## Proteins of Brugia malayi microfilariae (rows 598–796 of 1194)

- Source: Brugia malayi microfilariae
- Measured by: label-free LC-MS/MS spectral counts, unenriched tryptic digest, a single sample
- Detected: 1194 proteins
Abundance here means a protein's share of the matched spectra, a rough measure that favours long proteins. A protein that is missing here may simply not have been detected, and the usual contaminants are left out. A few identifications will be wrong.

- Bm1_25145 – Complex I-49kD [0.043%]
- bma-hrpk-1.2 – Bm3607, isoform b [0.043%]
- Bma-tsn-1 – Staphylococcal nuclease domain-containing protein 1 [0.043%]
- Bm2014 – Fatty acid synthase [0.043%]
- Bma-pbs-4 – Proteasome subunit beta [0.043%]
- Bma-lsm-4 – U6 snRNA-associated Sm-like protein LSm4 [0.043%]
- Bm1_00275 – Skp1-related protein [0.043%]
- bma-rpl-21 – Large ribosomal subunit protein eL21 [0.043%]
- bma-apa-2 – AP-2 complex subunit alpha [0.043%]
- Bma-sym-1 – BMA-SYM-1 [0.043%]
- Bm8718 – Bm8718 [0.043%]
- bma-unc-43 – Calcium/calmodulin-dependent protein kinase type II [0.043%]
- Bm5034 – Actin-related protein 2/3 complex subunit 5 [0.043%]
- Bm17841 – C2H2-type domain-containing protein [0.043%]
- Bm13727 – Superoxide dismutase [0.043%]
- Bm1_17505 – Bm4095 [0.043%]
- Bm4213 – Protein argonaute-1 [0.043%]
- Bm13740 – peptidylprolyl isomerase [0.043%]
- Bm1_14275 – Bm8919 [0.043%]
- bma-rsp-5 – BMA-RSP-5 [0.043%]
- Bm1_29220 – Bm5116 [0.043%]
- Bm1_11925 – Bm5288, isoform c [0.043%]
- Bma-cey-1 – BMA-CEY-1 [0.043%]
- Bma-sdhb-1 – Succinate dehydrogenase [ubiquinone] iron-sulfur subunit, mitochondrial [0.043%]
- CPZ-1 – cathepsin X [0.043%]
- A0A1I9G323 – Bm5067, isoform b [0.043%]
- Bm496 – Cytochrome b-c1 complex subunit 7 [0.043%]
- Bma-dnj-16 – BMA-DNJ-16 [0.043%]
- Bma-nol-2 – NOL1/NOP2/sun family putative RNA methylase containing protein [0.043%]
- bma-tin-13 – Mitochondrial import inner membrane translocase subunit [0.043%]
- Bm12733 – CX domain-containing protein [0.043%]
- bma-imb-1 – BMA-IMB-1 [0.043%]
- Bm10179 – N-acetyltransferase domain-containing protein [0.043%]
- bma-ras-2 – BMA-RAS-2 [0.038%]
- Bma-cox-5A – Cytochrome c oxidase subunit 5A, mitochondrial [0.038%]
- Bma-tep-1 – TEP1-F [0.038%]
- bma-mog-2 – Probable U2 small nuclear ribonucleoprotein A' [0.038%]
- CYP-1 – Peptidyl-prolyl cis-trans isomerase 1 [0.038%]
- Bma-fust-1 – BMA-FUST-1, isoform d [0.038%]
- Bma-alh-11 – Aldedh domain-containing protein [0.038%]
- bma-icd-1 – Transcription factor BTF3 [0.038%]
- Bm1904 – Bm1904 [0.038%]
- Bm10912 – Bm10912, isoform f [0.038%]
- bma-mppa-1 – Alpha-MPP [0.038%]
- Bm13752 – glutamine synthetase [0.038%]
- bma-rps-20 – Small ribosomal subunit protein uS10 [0.038%]
- Bma-rnp-7 – U1 small nuclear ribonucleoprotein 70 kDa [0.038%]
- Bm9218 – Bm9218 [0.038%]
- Bm12899 – Bm12899, isoform a [0.038%]
- Bm14024 – Electron transfer flavoprotein subunit beta [0.038%]
- Bm1_52955 – Eukaryotic translation initiation factor 3 subunit K [0.038%]
- bma-cox-5b – BMA-CCO-1 [0.038%]
- bma-slc-25a10 – Bm5009 [0.038%]
- Bm3567 – Bm3567, isoform e [0.038%]
- Bm9052 – Bm9052 [0.038%]
- Bma-rps-6 – 40S ribosomal protein S6 [0.038%]
- bma-rps-12 – 40S ribosomal protein S12 [0.038%]
- bma-fbp-1 – Fructose-1,6-bisphosphatase isozyme 2 [0.038%]
- Bma-ztf-4 – Hnrpc-prov protein, putative [0.038%]
- Bma-pbs-1 – Proteasome subunit beta [0.038%]
- Bma-tps-2 – alpha,alpha-trehalose-phosphate synthase (UDP-forming) [0.038%]
- Bma-ubc-7 – E2 ubiquitin-conjugating enzyme [0.038%]
- Bma-rpl-6 – Large ribosomal subunit protein eL6 [0.038%]
- bma-hint-1 – BMA-HINT-1, isoform b [0.038%]
- Bma-rps-17 – Small ribosomal subunit protein eS17 [0.038%]
- bma-imp-2 – BMA-IMP-2 [0.038%]
- Bm4962 – Bm4962 [0.038%]
- Bm1_44405 – carbonyl reductase (NADPH) [0.038%]
- Bma-moma-1 – MICOS complex subunit [0.038%]
- bma-ttr-45 – Bm4711 [0.038%]
- bma-ubc-13.2 – BMA-UBC-13 [0.038%]
- bma-fars-3 – Phenylalanine--tRNA ligase beta subunit [0.038%]
- Bm13879 – 10 kDa heat shock protein, mitochondrial [0.038%]
- Bm10496 – Bm9360 [0.038%]
- Bma-imph-1 – K Homology domain-containing protein [0.038%]
- A0A1U7F2L8 – BMA-LST-3, isoform c [0.038%]
- bma-unc-60 – Bm14711 [0.038%]
- Bm14022 – Bm14022 [0.038%]
- bma-pbs-5 – proteasome endopeptidase complex [0.038%]
- Bma-unc-97 – LIM domain-containing protein [0.038%]
- bma-ima-3 – Importin subunit alpha [0.038%]
- bma-rpl-20 – 60S ribosomal protein L18a [0.038%]
- Bm2855 – Bm2855, isoform a [0.038%]
- Bm6539 – Bm6539 [0.038%]
- Bma-vig-1 – BMA-VIG-1 [0.038%]
- Bma-rpl-2 – Large ribosomal subunit protein uL2 [0.038%]
- bma-sgt-1 – BMA-SGT-1 [0.034%]
- Bma-iftb-1 – Eukaryotic translation initiation factor 2 subunit 2 [0.034%]
- Bm4910 – Bm4910 [0.034%]
- Bm13718 – 60S ribosomal protein L11, putative [0.034%]
- Bm10327 – Bm10327 [0.034%]
- Bm5922 – Bm5922 [0.034%]
- Bm7565 – Bm7565 [0.034%]
- Bm13853 – Bm13853 [0.034%]
- Bma-erp-44.1 – Bm9680 [0.034%]
- Bm13824 – Succinate--CoA ligase [0.034%]
- Bm3908 – Bm3908 [0.034%]
- Bm6576 – L-2-hydroxyglutarate dehydrogenase, mitochondrial [0.034%]
- Bm2278 – Eukaryotic translation initiation factor 3 subunit L [0.034%]
- bma-rps-22 – BMA-RPS-22 [0.034%]
- Bm9047 – Bm9047 [0.034%]
- Bma-abts-1 – Anion exchange protein [0.034%]
- bma-let-92.1 – Serine/threonine-protein phosphatase [0.034%]
- bma-fcp-1 – RNA polymerase II subunit A C-terminal domain phosphatase [0.034%]
- Bma-phip-1.2 – Sex-regulated protein janus-B [0.034%]
- Bm12780 – Bm12780 [0.034%]
- bma-dhs-5 – Bm4472 [0.034%]
- bma-pnn-1 – Bm8901 [0.034%]
- Bm13887 – Bm13887 [0.034%]
- bma-lgc-27 – BMA-LGC-27 [0.034%]
- bma-unc-18.2 – Acetylcholine regulator unc-18, putative [0.034%]
- Bm1_08615 – Eukaryotic translation initiation factor 3 subunit G [0.034%]
- Bma-sams-1 – S-adenosylmethionine synthase [0.034%]
- bma-syf-1 – Bm13935 [0.034%]
- bma-nuo-2 – NADH dehydrogenase [ubiquinone] iron-sulfur protein 3, mitochondrial [0.034%]
- bma-rnp-5 – BMA-RNP-5 [0.034%]
- bma-prp-39 – Bm3562 [0.034%]
- Bm17875 – Amino acid permease family protein [0.034%]
- Bm7203 – DZF family protein [0.034%]
- Bm9618 – Bm9618 [0.034%]
- Bma-lact-5 – Beta-lactamase family protein [0.034%]
- bma-igcm-3 – BMA-IGCM-3, isoform a [0.034%]
- bma-ubh-4 – Ubiquitin carboxyl-terminal hydrolase [0.034%]
- Bm2524 – FACT complex subunit SSRP1 [0.034%]
- Bma-tag-131 – BMA-TAG-131 [0.034%]
- Bma-rps-24 – 40S ribosomal protein S24 [0.034%]
- bma-tmed-10 – Bm13890 [0.034%]
- bma-eif-3.c – Eukaryotic translation initiation factor 3 subunit C [0.034%]
- Bma-unc-115 – BMA-UNC-115, isoform b [0.034%]
- bma-vha-9 – V-type proton ATPase subunit F [0.034%]
- Bma-arl-8 – BMA-ARL-8 [0.034%]
- bma-far-1 – Fatty-acid and retinol-binding protein 1 [0.034%]
- bma-vps-32.1 – Bm2970 [0.034%]
- bma-hmg-1.1 – BMA-HMG-1.1 [0.034%]
- Bm2529 – Bm2529 [0.034%]
- Bm6988 – H/ACA ribonucleoprotein complex subunit [0.034%]
- bma-pigb-1 – Mannosyltransferase [0.034%]
- A0A1P6CA96 – BMA-ATLN-1, isoform h [0.034%]
- Bma-pdxk-1 – Pyridoxal kinase [0.034%]
- Bm1_11985 – Eukaryotic translation initiation factor 3 subunit E [0.034%]
- bma-tars-1 – threonine--tRNA ligase [0.034%]
- Bm4587 – NADH dehydrogenase [ubiquinone] 1 beta subcomplex subunit 10 [0.034%]
- bma-rnp-6 – BMA-RNP-6, isoform d [0.034%]
- Bma-ril-1 – Bm2904 [0.034%]
- bma-htas-1 – Histone H2A [0.034%]
- Bm12994 – Bm12994 [0.034%]
- bma-trxr-1 – thioredoxin-disulfide reductase (NADPH) [0.034%]
- bma-ppm-1.a – BMA-PPM-1 [0.034%]
- bma-rpl-14 – Large ribosomal subunit protein eL14 [0.034%]
- Bma-daf-41 – Hypothetical 19.4 kDa protein ZC395.10 in chromosome III, putative [0.034%]
- Bma-rpt-3 – 26S proteasome subunit P45 family protein [0.034%]
- Bm3633 – Bm3633, isoform z [0.034%]
- Bm6046 – ADP/ATP translocase [0.034%]
- Bma-pat-10 – BMA-PAT-10, isoform c [0.034%]
- Bma-asm-1 – Sphingomyelin phosphodiesterase [0.034%]
- Bm2376 – Bm2376 [0.034%]
- bma-dpf-4 – BMA-DPF-4 [0.034%]
- bma-eif-3.b – Eukaryotic translation initiation factor 3 subunit B [0.034%]
- bma-dif-1 – BMA-DIF-1 [0.034%]
- Bm14687 – Regulator of microtubule dynamics protein 1 [0.034%]
- Bma-mrp-5 – Uncharacterized protein [0.029%]
- Bma-rbm-26 – Bm1759 [0.029%]
- Bm8524 – Actin 2, putative [0.029%]
- bma-erfa-1 – Eukaryotic peptide chain release factor subunit 1 [0.029%]
- bma-ftt-2.1 – 14-3-3-like protein 2, putative [0.029%]
- Bma-yars-1 – Tyrosine--tRNA ligase [0.029%]
- bma-spt-5 – Transcription elongation factor SPT5 [0.029%]
- Bma-marb-1 – Isochorismatase domain-containing protein 1 [0.029%]
- bma-rps-28 – Small ribosomal subunit protein eS28 [0.029%]
- Bma-sfxn-1.5 – Sidoreflexin [0.029%]
- Bma-nuo-6 – NADH dehydrogenase [ubiquinone] 1 beta subcomplex subunit 4 [0.029%]
- Bma-col-182 – BMA-COL-182, isoform b [0.029%]
- Bma-clec-78 – GCC2 and GCC3 family protein [0.029%]
- bma-tomm-40 – BMA-TOMM-40 [0.029%]
- Bm4089 – Bm4089, isoform d [0.029%]
- Bma-rbm-22 – Pre-mRNA-splicing factor RBM22 [0.029%]
- Bm4457 – Receptor expression-enhancing protein [0.029%]
- Bm9779 – Bm9779 [0.029%]
- Bma-rars-1 – Probable arginine--tRNA ligase, cytoplasmic [0.029%]
- Bma-tag-174 – BMA-TAG-174 [0.029%]
- bm-rbp-1 – Putative RNA binding protein [0.029%]
- bma-cyn-15 – peptidylprolyl isomerase [0.029%]
- Bm17707 – Variable large protein [0.029%]
- Bm9558 – Bm9558, isoform e [0.029%]
- bma-ppk-2 – 1-phosphatidylinositol-5-phosphate 4-kinase [0.029%]
- Bm9837 – Bm9837, isoform b [0.029%]
- Bm3208 – U5 small nuclear ribonucleoprotein 40 kDa protein [0.029%]
- bma-lpd-5 – NADH dehydrogenase [ubiquinone] iron-sulfur protein 4, mitochondrial [0.029%]
- Bma-hda-1 – Histone deacetylase [0.029%]
- Bm1_34710 – D-lactate dehydrogenase (cytochrome) [0.029%]
- Bm4911 – C6 domain-containing protein [0.029%]
- bma-sec-61.a – BMA-SEC-61 [0.029%]
- Bm2609 – Bm2609 [0.029%]
- Bma-glna-3 – glutaminase [0.029%]
- Bm8155 – BTB/POZ domain containing protein [0.029%]
- Bm3748 – Bm3748 [0.029%]
- Bm13760 – Citrate transport protein [0.029%]
- Bm2385 – NADH dehydrogenase [ubiquinone] 1 beta subcomplex subunit 5, mitochondrial [0.029%]
- bma-dpm-1 – Dolichol-phosphate mannosyltransferase subunit 1 [0.029%]